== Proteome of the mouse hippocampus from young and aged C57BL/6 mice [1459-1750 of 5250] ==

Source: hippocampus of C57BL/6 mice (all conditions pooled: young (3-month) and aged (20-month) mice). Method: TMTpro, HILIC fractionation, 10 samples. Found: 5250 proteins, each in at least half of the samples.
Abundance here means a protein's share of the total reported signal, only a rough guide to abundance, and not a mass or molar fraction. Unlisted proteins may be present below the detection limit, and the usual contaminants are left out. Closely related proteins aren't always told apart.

gene	accession	abundance (%)
Apeh	Q8R146	0.019
Itpa	Q9D892	0.019
Arl3	Q9WUL7	0.019
Gnaz	O70443	0.019
Vwa5a	Q99KC8	0.019
Lmbrd2	Q8C561	0.019
Ephx2	P34914	0.019
Myl12b	Q3THE2	0.019
Olfm1	O88998	0.019
Astn1	Q61137	0.019
Cdc5l	Q6A068	0.019
Dmtn	Q9WV69	0.019
Cpne2	P59108	0.019
Glrx3	Q9CQM9	0.019
Hexb	P20060	0.019
Nrxn2	E9Q7X7	0.019
Acan	Q61282	0.019
Nap1l4	Q78ZA7	0.019
Abcb7	Q61102	0.019
Xpo7	Q9EPK7	0.019
Mars1	Q68FL6	0.019
Tmx4	Q8C0L0	0.019
Arrb1	Q8BWG8	0.018
Fga	E9PV24	0.018
Actr3b	Q641P0	0.018
Ctnna1	P26231	0.018
Wasl	Q91YD9	0.018
Tmpo	Q61029	0.018
Arhgef17	Q80U35	0.018
Rangap1	P46061	0.018
Ilf2	Q9CXY6	0.018
Dnajc13	G3X922	0.018
Rgs7bp	Q8BQP9	0.018
Faah	O08914	0.018
Wfs1	P56695	0.018
Fmr1	P35922	0.018
Zc3h15	Q3TIV5	0.018
Lzts3	A2AHG0	0.018
Ndufs6	P52503	0.018
Rb1cc1	Q9ESK9	0.018
Rps9	Q6ZWN5	0.018
Kpna3	O35344	0.018
Mast1	Q9R1L5	0.018
Rpl31	P62900	0.018
Fkbp1a	P26883	0.018
Slc2a1	P17809	0.018
Mtmr1	Q9Z2C4	0.018
Dkc1	Q9ESX5	0.018
Appl2	Q8K3G9	0.018
Plekha5	E9Q6H8	0.018
Utrn	E9Q6R7	0.018
Eif4a3	Q91VC3	0.018
Ppp3cb	P48453	0.018
Ruvbl1	P60122	0.018
Syt3	O35681	0.018
Nipsnap1	O55125	0.018
Rab11fip5	Q8R361	0.018
Asap1	Q9QWY8	0.018
Farsa	Q8C0C7	0.018
Gna11	P21278	0.018
Xpo1	Q6P5F9	0.018
Cend1	Q9JKC6	0.018
Rbm25	B2RY56	0.018
Cacna2d3	Q9Z1L5	0.018
Ube2v1	Q9CZY3	0.018
C3	P01027	0.018
Pde1b	Q01065	0.018
Rpl23	P62830	0.018
Septin2	P42208	0.018
Sec23a	Q01405	0.018
Ptpa	P58389	0.018
Rpl24	Q8BP67	0.018
Sec14l2	Q99J08	0.018
Rasa3	Q60790	0.018
Taok2	Q6ZQ29	0.018
Sub1	P11031	0.018
Rpl28	P41105	0.018
Hnrnph3	D3Z3N4	0.018
Sphkap	Q6NSW3	0.018
Ppp6c	Q9CQR6	0.018
Gmfb	Q9CQI3	0.018
Atp9a	O70228	0.018
Slc24a2	Q8BUN9	0.018
Iqsec3	Q3TES0	0.018
Erp29	P57759	0.018
Ggct	Q9D7X8	0.018
Rps18	P62270	0.018
Gsto1	O09131	0.018
Shisa6	Q3UH99	0.018
Tmem30a	Q8VEK0	0.018
Fam169a	Q5XG69	0.018
Fkbp3	Q62446	0.018
Hpcal4	Q8BGZ1	0.018
Gstm5	P48774	0.018
Etf1	Q8BWY3	0.018
Ahcyl2	F8WGT1	0.018
Abhd16a	Q9Z1Q2	0.018
Nrdc	Q8BHG1	0.018
Trim3	Q9R1R2	0.018
Mug1/Mug2	P28665	0.017
Dctn6	Q9WUB4	0.017
Osbpl1a	Q91XL9	0.017
Ndufa7	Q9Z1P6	0.017
Nmt2	O70311	0.017
Zc2hc1a	Q8BJH1	0.017
Vamp2/Vamp3	P63044	0.017
Shisa7	Q8C3Q5	0.017
Pnpla8	Q8K1N1	0.017
Srp54	P14576	0.017
Nt5c	Q9JM14	0.017
Gnai1	B2RSH2	0.017
Nop58	Q6DFW4	0.017
Prdx3	P20108	0.017
Naca	P70670	0.017
Arpc4	P59999	0.017
Cpt1a	P97742	0.017
Gad2	P48320	0.017
Cdk5	P49615	0.017
Clybl	Q8R4N0	0.017
Fxr1	Q61584	0.017
Ctbp1	O88712	0.017
Icam5	Q60625	0.017
Rpl7	P14148	0.017
Tbcb	Q9D1E6	0.017
Tmed9	Q99KF1	0.017
Pccb	Q99MN9	0.017
Arfgap2	Q99K28	0.017
Usp47	Q8BY87	0.017
Gabrb1	P50571	0.017
Snx6	Q6P8X1	0.017
Elavl4	Q61701	0.017
Zzef1	Q5SSH7	0.017
Rps6ka2	Q9WUT3	0.017
Hip1	Q8VD75	0.017
Prpf40a	Q9R1C7	0.017
Impact	O55091	0.017
Cfl2	P45591	0.017
Pcp4	P63054	0.017
Col1a1	P11087	0.017
Usp24	B1AY13	0.017
Reps2	Q80XA6	0.017
Slc39a10	Q6P5F6	0.017
Sorcs2	Q9EPR5	0.017
Cc2d1a	Q8K1A6	0.017
Osbpl6	Q8BXR9	0.017
Txnrd1	Q9JMH6	0.017
Nmral1	Q8K2T1	0.017
Lama5	Q61001	0.017
Luc7l2	Q7TNC4	0.017
Rpl9	P51410	0.017
Psmd6	Q99JI4	0.017
Dnpep	Q9Z2W0	0.017
Btf3	Q64152	0.017
Ipo7	Q9EPL8	0.017
Gnb5	P62881	0.017
Kcna1	P16388	0.017
Abcf1	Q6P542	0.017
Camsap1	A2AHC3	0.017
Dab2ip	Q3UHC7	0.017
Kcnab2	P62482	0.017
Uap1l1	Q3TW96	0.017
Rin1	Q921Q7	0.017
Pgrmc1	O55022	0.017
Esyt2	Q3TZZ7	0.017
Strn4	P58404	0.017
Eci2	Q9WUR2	0.017
Adsl	P54822	0.017
Mat2a	Q3THS6	0.017
Fabp7	P51880	0.017
Capn1	O35350	0.017
Mapk8ip3	Q9ESN9	0.017
Gss	P51855	0.017
Rps7	P62082	0.017
Rpl22	P67984	0.017
Capn2	O08529	0.017
Polr2m	A0A3B2WBC6	0.017
Srsf3	P84104	0.016
Jpt1	P97825	0.016
Me2	Q99KE1	0.016
Rpl10a	P53026	0.016
Psmd12	Q9D8W5	0.016
Slc16a1	P53986	0.016
Ndrg4	Q8BTG7	0.016
Acsf2	Q8VCW8	0.016
Ildr2	B5TVM2	0.016
Srp68	Q8BMA6	0.016
Jam3	Q9D8B7	0.016
Pex14	Q9R0A0	0.016
Cds2	Q99L43	0.016
Pcdh9	A0A0A6YY09	0.016
Mtco2	P00405	0.016
Armc1	Q9D7A8	0.016
Pdlim5	Q8CI51	0.016
Cdh10	P70408	0.016
Gabbr2	Q80T41	0.016
C1qa	P98086	0.016
Eif4e	P63073	0.016
Ces1c	P23953	0.016
Znf512	Q69Z99	0.016
Eif2a	Q8BJW6	0.016
Kiaa1549	Q68FD9	0.016
Acbd6	Q9D061	0.016
Snx12	O70493	0.016
Psmb1	O09061	0.016
Gnpda1	O88958	0.016
Ptges3	Q9R0Q7	0.016
Sccpdh	Q8R127	0.016
Psmd9	Q9CR00	0.016
Atl3	Q91YH5	0.016
Ncoa5	Q91W39	0.016
Acbd3	Q8BMP6	0.016
Tm9sf3	Q9ET30	0.016
Cab39	Q06138	0.016
Camkk1	Q8VBY2	0.016
Lamp2	P17047	0.016
Rnf14	Q9JI90	0.016
Actr1a	P61164	0.016
Brsk2	Q69Z98	0.016
Ndel1	Q9ERR1	0.016
Fam120c	Q8C3F2	0.016
Ddx42	Q810A7	0.016
Rad23b	P54728	0.016
Lactb	Q9EP89	0.016
Srrt	Q99MR6	0.016
Raph1	F2Z3U3	0.016
Tollip	Q9QZ06	0.016
Homer3	Q99JP6	0.016
Reps1	O54916	0.016
Hdgfl2	Q3UMU9	0.016
Preb	Q9WUQ2	0.016
Ccsap	Q8QZT2	0.016
Arsb	P50429	0.016
Scg3	P47867	0.016
Atp5mk	Q78IK2	0.016
Aplp2	Q06335	0.016
Bphl	Q8R164	0.016
Slc6a17	Q8BJI1	0.016
Cops5	O35864	0.016
Sar1a	P36536	0.016
Exoc5	Q3TPX4	0.016
Epn1	Q80VP1	0.016
Dnajb2	Q9QYI5	0.016
Gpc4	P51655	0.016
Ppm1h	Q3UYC0	0.016
Ralgapa1	Q6GYP7	0.016
Nrp1	P97333	0.016
Cope	O89079	0.016
Ppat	Q8CIH9	0.016
Bdh1	Q80XN0	0.016
Lcmt1	A2RTH5	0.016
Sez6l2	Q4V9Z5	0.016
Osbpl8	B9EJ86	0.016
C1qb	P14106	0.016
Smarca2	Q6DIC0	0.016
Stxbp3	Q60770	0.016
Snrnp70	Q62376	0.016
Lman1	Q9D0F3	0.015
Endod1	Q8C522	0.015
Srp72	F8VQC1	0.015
Ppp1cc	P63087	0.015
Sltm	Q8CH25	0.015
Slc25a46	Q9CQS4	0.015
Gna13	P27601	0.015
Apba2	P98084	0.015
Ggt7	Q99JP7	0.015
Dnajb4	Q9D832	0.015
Stt3a	P46978	0.015
Tsg101	Q61187	0.015
Dnajc8	Q6NZB0	0.015
Stx12	Q9ER00	0.015
Golga3	P55937	0.015
Hmox2	O70252	0.015
Armt1	A6H630	0.015
Clpp	O88696	0.015
Ndufb4	Q9CQC7	0.015
Prepl	Q8C167	0.015
Golgb1	E9PVZ8	0.015
Bpnt1	A0A1B0GRV0	0.015
Eml2	Q7TNG5	0.015
Crtc1	Q68ED7	0.015
Scyl2	Q8CFE4	0.015
Scp2	P32020	0.015
Cyb5b	Q9CQX2	0.015
Ykt6	Q9CQW1	0.015
Lrrc47	Q505F5	0.015
Ralbp1	Q62172	0.015
Cadm4	Q8R464	0.015
Inpp5f	Q8CDA1	0.015
Nectin1	Q9JKF6	0.015
Ndufaf1	Q9CWX2	0.015
Ndrg3	Q9QYF9	0.015
Lcp1	Q61233	0.015